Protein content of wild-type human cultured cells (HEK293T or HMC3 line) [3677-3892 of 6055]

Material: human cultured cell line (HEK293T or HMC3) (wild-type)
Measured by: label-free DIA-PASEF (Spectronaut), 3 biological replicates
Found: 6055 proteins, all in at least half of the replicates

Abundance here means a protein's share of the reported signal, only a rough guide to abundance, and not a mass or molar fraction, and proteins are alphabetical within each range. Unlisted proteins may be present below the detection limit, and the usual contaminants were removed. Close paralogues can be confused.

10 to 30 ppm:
A0A384MDZ1 (Epididymis secretory sperm binding protein); ABI2 (Abl interactor 2) [Q9NYB9]; ADD2 (Beta-adducin) [P35612]; ADNP (Activity-dependent neuroprotector homeobox protein) [Q9H2P0]; AGAP3 (Arf-GAP with GTPase, ANK repeat and PH domain-containing protein 3) [Q96P47]; AGO1 (Protein argonaute-1) [Q9UL18]; AKT2 (RAC-beta serine/threonine-protein kinase) [P31751]; ALDH4A1 (Delta-1-pyrroline-5-carboxylate dehydrogenase, mitochondrial) [P30038]; ANAPC4 (Anaphase-promoting complex subunit 4) [Q9UJX5]; ANKRD28 (Serine/threonine-protein phosphatase 6 regulatory ankyrin repeat subunit A) [O15084].
AP3S1 (AP-3 complex subunit sigma-1) [Q92572]; ARFGEF2 (Brefeldin A-inhibited guanine nucleotide-exchange protein 2) [Q9Y6D5]; ARG2 (Arginase-2, mitochondrial) [P78540]; AS3MT (Arsenite methyltransferase) [Q9HBK9]; ASCC1 (Activating signal cointegrator 1 complex subunit 1) [Q8N9N2]; ATPAF2 (ATP synthase mitochondrial F1 complex assembly factor 2) [Q8N5M1]; BACC1 (BPTF-associated chromatin complex component 1) [Q8IXM2]; BAK1 (Bcl-2 homologous antagonist/killer) [Q16611]; BCL7A (B-cell CLL/lymphoma 7 protein family member A) [Q4VC05]; BLMH (Bleomycin hydrolase) [Q13867].
BLOC1S3 (Biogenesis of lysosome-related organelles complex 1 subunit 3) [Q6QNY0]; BLOC1S4 (Biogenesis of lysosome-related organelles complex 1 subunit 4) [Q9NUP1]; CAMK2D (calcium/calmodulin-dependent protein kinase) [A0A8V8TN60]; CCDC18 (Coiled-coil domain-containing protein 18) [Q5T9S5]; CCDC32 (Coiled-coil domain-containing protein 32) [Q9BV29]; CD320 (CD320 antigen) [Q9NPF0]; CENPX (Centromere protein X) [A8MT69]; CEP55 (Centrosomal protein of 55 kDa) [Q53EZ4]; CEP85 (Centrosomal protein of 85 kDa) [Q6P2H3]; CERT1 (Ceramide transfer protein) [Q9Y5P4].
CHCHD5 (Coiled-coil-helix-coiled-coil-helix domain-containing protein 5) [Q9BSY4]; CHID1 (Chitinase domain-containing protein 1) [Q9BWS9]; CHTF18 (Chromosome transmission fidelity protein 18 homolog) [Q8WVB6]; CLIP1 (CAP-Gly domain-containing linker protein 1) [P30622]; CNOT11 (CCR4-NOT transcription complex subunit 11) [Q9UKZ1]; COG2 (Conserved oligomeric Golgi complex subunit 2) [Q14746]; COG5 (Conserved oligomeric Golgi complex subunit 5) [Q9UP83]; COMMD5 (COMM domain-containing protein 5) [Q9GZQ3]; COMMD8 (COMM domain-containing protein 8) [Q9NX08]; CUL4A (Cullin-4A) [Q13619].
CYBA (Cytochrome b-245 light chain) [P13498]; DAXX (Death domain-associated protein 6) [Q9UER7]; DDAH2 (Putative hydrolase DDAH2) [O95865]; DES (Desmin) [P17661]; DHX34 (Probable ATP-dependent RNA helicase DHX34) [Q14147]; DVL2 (Segment polarity protein dishevelled homolog DVL-2) [O14641]; ELP5 (Elongator complex protein 5) [Q8TE02]; EMC8 (ER membrane protein complex subunit 8) [O43402]; EME1 (Structure-specific endonuclease subunit EME1) [Q96AY2]; ERC1 (ELKS/Rab6-interacting/CAST family member 1) [Q8IUD2].
ERCC1 (DNA excision repair protein ERCC-1) [P07992]; ERI3 (ERI1 exoribonuclease 3) [O43414]; EXOC6 (Exocyst complex component 6) [Q8TAG9]; EYA3 (Protein phosphatase EYA3) [Q99504]; EZH2 (Histone-lysine N-methyltransferase EZH2) [Q15910]; FHL2 (Four and a half LIM domains protein 2) [Q14192]; FHL3 (Four and a half LIM domains protein 3) [Q13643]; FLCN (Folliculin) [Q8NFG4]; FOXRED1 (FAD-dependent oxidoreductase domain-containing protein 1) [Q96CU9]; FSD1 (Fibronectin type III and SPRY domain-containing protein 1) [Q9BTV5].
GCAT (2-amino-3-ketobutyrate coenzyme A ligase, mitochondrial) [O75600]; GDPD1 (Lysophospholipase D GDPD1) [Q8N9F7]; GEMIN8 (Gem-associated protein 8) [Q9NWZ8]; GFM2 (Ribosome-releasing factor 2, mitochondrial) [Q969S9]; GGCX (Vitamin K-dependent gamma-carboxylase) [P38435]; GK (Glycerol kinase) [P32189]; GLE1 (mRNA export factor GLE1) [Q53GS7]; GLRX (Glutaredoxin-1) [P35754]; GOLGA3 (Golgin subfamily A member 3) [Q08378]; GOLGA4 (Golgin subfamily A member 4) [Q13439].
GPT2 (Alanine aminotransferase 2) [Q8TD30]; GRPEL2 (GrpE protein homolog 2, mitochondrial) [Q8TAA5]; HAUS4 (HAUS augmin-like complex subunit 4) [Q9H6D7]; HAUS5 (HAUS augmin-like complex subunit 5) [O94927]; hCG_1657189 (HCG1657189) [Q9H8J7]; HRAS (GTPase HRas) [P01112]; HSF1 (Heat shock factor protein 1) [Q00613]; IFT46 (Intraflagellar transport protein 46 homolog) [Q9NQC8]; INPPL1 (Phosphatidylinositol 3,4,5-trisphosphate 5-phosphatase 2) [O15357]; KAT7 (Histone acetyltransferase KAT7) [O95251].
KIF1A (Kinesin-like protein KIF1A) [Q12756]; KIF20A (Kinesin-like protein KIF20A) [O95235]; KIF3A (Kinesin-like protein KIF3A) [Q9Y496]; KLHDC4 (Kelch domain-containing protein 4) [Q8TBB5]; LAMC1 (Laminin subunit gamma-1) [P11047]; LAMP2 (Lysosome-associated membrane glycoprotein 2) [P13473]; LATS1 (Serine/threonine-protein kinase LATS1) [O95835]; LRRC1 (Leucine-rich repeat-containing protein 1) [Q9BTT6]; LUZP1 (Leucine zipper protein 1) [Q86V48]; MAPKAPK3 (MAP kinase-activated protein kinase 3) [Q16644].
MCAM (Cell surface glycoprotein MUC18) [P43121]; MEAK7 (MTOR-associated protein MEAK7) [Q6P9B6]; MED10 (Mediator of RNA polymerase II transcription subunit 10) [Q9BTT4]; MED30 (Mediator of RNA polymerase II transcription subunit 30) [Q96HR3]; MEPCE (7SK snRNA methylphosphate capping enzyme) [Q7L2J0]; METTL16 (RNA N(6)-adenosine-methyltransferase METTL16) [Q86W50]; MIA2 (Melanoma inhibitory activity protein 2) [Q96PC5]; MICU2 (Calcium uptake protein 2, mitochondrial) [Q8IYU8]; MMACHC (Cyanocobalamin reductase / alkylcobalamin dealkylase) [Q9Y4U1]; MORC2 (ATPase MORC2) [Q9Y6X9].
MPHOSPH8 (M-phase phosphoprotein 8) [Q99549]; MRGBP (MRG/MORF4L-binding protein) [Q9NV56]; MRPL32 (Large ribosomal subunit protein bL32m) [Q9BYC8]; MRPS21 (Small ribosomal subunit protein bS21m) [P82921]; MTRR (Methionine synthase reductase) [Q9UBK8]; MYEF2 (Myelin expression factor 2) [Q9P2K5]; NAA30 (N-alpha-acetyltransferase 30) [Q147X3]; NCOR1 (Nuclear receptor corepressor 1) [O75376]; NDUFB1 (NADH dehydrogenase [ubiquinone] 1 beta subcomplex subunit 1) [O75438]; NECTIN2 (Nectin-2) [Q92692].
NIPBL (Nipped-B-like protein) [Q6KC79]; NOA1 (Nitric oxide-associated protein 1) [Q8NC60]; NOP9 (Nucleolar protein 9) [Q86U38]; NRF1 (Nuclear respiratory factor 1) [Q16656]; NUMB (Protein numb homolog) [P49757]; OBSL1 (Obscurin-like protein 1) [O75147]; OXA1L (Mitochondrial inner membrane protein OXA1L) [Q15070]; PACSIN3 (Protein kinase C and casein kinase substrate in neurons protein 3) [Q9UKS6]; PAPSS2 (Bifunctional 3'-phosphoadenosine 5'-phosphosulfate synthase 2) [O95340]; PARVB (Beta-parvin) [Q9HBI1].
PASK (PAS domain-containing serine/threonine-protein kinase) [Q96RG2]; PAXBP1 (PAX3- and PAX7-binding protein 1) [Q9Y5B6]; PCF11 (Pre-mRNA cleavage complex 2 protein Pcf11) [O94913]; PCGF6 (Polycomb group RING finger protein 6) [Q9BYE7]; PDIA5 (Protein disulfide-isomerase A5) [Q14554]; PDK3 ([Pyruvate dehydrogenase (acetyl-transferring)] kinase isozyme 3, mitochondrial) [Q15120]; PDPR (Pyruvate dehydrogenase phosphatase regulatory subunit, mitochondrial) [Q8NCN5]; PDRG1 (p53 and DNA damage-regulated protein 1) [Q9NUG6]; PHKA1 (Phosphorylase b kinase regulatory subunit alpha, skeletal muscle isoform) [P46020]; PIK3R4 (Phosphoinositide 3-kinase regulatory subunit 4) [Q99570].
PINX1 (PIN2/TERF1-interacting telomerase inhibitor 1) [Q96BK5]; POLE2 (DNA polymerase epsilon subunit 2) [P56282]; POLG2 (DNA polymerase subunit gamma-2) [Q9UHN1]; POLR3H (DNA-directed RNA polymerase III subunit RPC8) [Q9Y535]; PPFIBP1 (Liprin-beta-1) [Q86W92]; PPM1A (Protein phosphatase 1A) [P35813]; PPM1B (Protein phosphatase 1B) [O75688]; PPP6R1 (Serine/threonine-protein phosphatase 6 regulatory subunit 1) [Q9UPN7]; PRKD2 (Serine/threonine-protein kinase D2) [Q9BZL6]; PRRC2B (Protein PRRC2B) [Q5JSZ5].
PSMG3 (Proteasome assembly chaperone 3) [Q9BT73]; PTGR2 (Prostaglandin reductase 2) [Q8N8N7]; RAB33B (Ras-related protein Rab-33B) [Q9H082]; RAB5A (Ras-related protein Rab-5A) [P20339]; RBM7 (RNA binding motif protein 7) [J3KPD3]; REXO4 (RNA exonuclease 4) [Q9GZR2]; RFK (Riboflavin kinase) [Q969G6]; RNF123 (E3 ubiquitin-protein ligase RNF123) [Q5XPI4]; RP2 (Protein XRP2) [O75695]; RRAS2 (Ras-related protein R-Ras2) [P62070].
RRP8 (Ribosomal RNA-processing protein 8) [O43159]; RSBN1L (Lysine-specific demethylase RSBN1L) [Q6PCB5]; RSL24D1 (Probable ribosome biogenesis protein RLP24) [Q9UHA3]; RSRC1 (Serine/Arginine-related protein 53) [Q96IZ7]; SAMD1 (Sterile alpha motif domain-containing protein 1) [Q6SPF0]; SCRN3 (Secernin-3) [Q0VDG4]; SEC11C (Signal peptidase complex catalytic subunit SEC11C) [Q9BY50]; SERPINB6 (Serpin B6) [P35237]; SETX (Probable helicase senataxin) [Q7Z333]; SKA3 (Spindle and kinetochore-associated protein 3) [Q8IX90].
SLC25A17 (Peroxisomal membrane protein PMP34) [O43808]; SMC6 (Structural maintenance of chromosomes protein 6) [Q96SB8]; SMG1 (Serine/threonine-protein kinase SMG1) [Q96Q15]; SMG7 (Nonsense-mediated mRNA decay factor SMG7) [Q92540]; SPAG5 (Sperm-associated antigen 5) [Q96R06]; SPG21 (Maspardin) [Q9NZD8]; SPIN1 (Spindlin-1) [Q9Y657]; SPNS1 (Protein spinster homolog 1) [Q9H2V7]; SQLE (Squalene monooxygenase) [Q14534]; STAM2 (Signal transducing adapter molecule 2) [O75886].
STK10 (Serine/threonine-protein kinase 10) [O94804]; STK38 (Serine/threonine-protein kinase 38) [Q15208]; STX8 (Syntaxin-8) [Q9UNK0]; SYNGR2 (Synaptogyrin-2) [O43760]; TAF5L (TAF5-like RNA polymerase II p300/CBP-associated factor-associated factor 65 kDa subunit 5L) [O75529]; TAF8 (Transcription initiation factor TFIID subunit 8) [Q7Z7C8]; TAMM41 (Phosphatidate cytidylyltransferase, mitochondrial) [Q96BW9]; TATDN1 (Deoxyribonuclease TATDN1) [Q6P1N9]; TBC1D24 (TBC1 domain family member 24) [Q9ULP9]; TBP (TATA-box-binding protein) [P20226].
THYN1 (Thymocyte nuclear protein 1) [Q9P016]; TM9SF2 (Transmembrane 9 superfamily member 2) [Q99805]; TMEM209 (Transmembrane protein 209) [Q96SK2]; TMTC3 (Protein O-mannosyl-transferase TMTC3) [Q6ZXV5]; TMX4 (Thioredoxin-related transmembrane protein 4) [Q9H1E5]; TOMM7 (Mitochondrial import receptor subunit TOM7 homolog) [Q9P0U1]; TOPBP1 (DNA topoisomerase 2-binding protein 1) [Q92547]; TOR1A (Torsin-1A) [O14656]; TP53BP2 (Apoptosis-stimulating of p53 protein 2) [Q13625]; TRAF2 (TNF receptor-associated factor 2) [Q12933].
TRAFD1 (TRAF-type zinc finger domain-containing protein 1) [O14545]; TRAM1 (Translocating chain-associated membrane protein 1) [Q15629]; TRIM11 (E3 ubiquitin-protein ligase TRIM11) [Q96F44]; TRNT1 (CCA tRNA nucleotidyltransferase 1, mitochondrial) [Q96Q11]; TSEN34 (tRNA-splicing endonuclease subunit Sen34) [Q9BSV6]; TSR2 (Pre-rRNA-processing protein TSR2 homolog) [Q969E8]; TUBGCP4 (Gamma-tubulin complex component 4) [Q9UGJ1]; TXNDC9 (Thioredoxin domain-containing protein 9) [O14530]; TXNL4A (Thioredoxin-like protein 4A) [P83876]; UBAC2 (Ubiquitin-associated domain-containing protein 2) [Q8NBM4].
ULBP2 (UL16-binding protein 2) [Q9BZM5]; VAMP3 (Vesicle-associated membrane protein 3) [Q15836]; VMP1 (Vacuole membrane protein 1) [Q96GC9]; VRK2 (Serine/threonine-protein kinase VRK2) [Q86Y07]; VTI1B (Vesicle transport through interaction with t-SNAREs homolog 1B) [Q9UEU0]; VWA8 (von Willebrand factor A domain-containing protein 8) [A3KMH1]; WARS2 (Tryptophan--tRNA ligase, mitochondrial) [Q9UGM6]; WASH (Actin nucleation promoting factor) [A9QQ22]; WDR55 (WD repeat-containing protein 55) [Q9H6Y2]; WIPI2 (WD repeat domain phosphoinositide-interacting protein 2) [Q9Y4P8].
YJU2 (Splicing factor YJU2) [Q9BW85]; YRDC (Threonylcarbamoyl-AMP synthase) [Q86U90]; ZMYM2 (Zinc finger MYM-type protein 2) [Q9UBW7]; ZNF503 (Zinc finger protein 503) [Q96F45]; ZNHIT6 (Box C/D snoRNA protein 1) [Q9NWK9]; ZWILCH (Protein zwilch homolog) [Q9H900].